## Schizosaccharomyces pombe pyr1 – Pyruvate carboxylase

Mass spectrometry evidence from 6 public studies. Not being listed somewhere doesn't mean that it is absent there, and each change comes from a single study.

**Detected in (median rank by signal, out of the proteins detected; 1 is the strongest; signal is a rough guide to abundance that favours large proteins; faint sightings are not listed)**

cultured cells  no. 54 of 1800 (4 studies, 36 to 110)

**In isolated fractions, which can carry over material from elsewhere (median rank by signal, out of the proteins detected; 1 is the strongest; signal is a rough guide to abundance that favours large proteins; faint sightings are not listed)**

cultured cells, culture medium  no. 280 of 2800 (1 study)

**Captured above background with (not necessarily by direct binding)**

anti-GFP pull-downs from Schizosaccharomyces pombe cells; Epe1-GFP pull-down vs untagged control: 2.2× (n=3)